# Fjoh_1327, Iron-sulfur cluster carrier protein in Flavobacterium johnsoniae [A5FKB6]

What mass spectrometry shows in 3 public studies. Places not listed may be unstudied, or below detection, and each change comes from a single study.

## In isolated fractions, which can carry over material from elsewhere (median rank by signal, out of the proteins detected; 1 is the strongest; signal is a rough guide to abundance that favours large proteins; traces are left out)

cultured cells, membranes	#220 of 1700 (2 studies, 190 to 240)
cultured cells, soluble fraction	#350 of 2400 (1 study)
cultured cells, outer membrane	#470 of 1800 (1 study)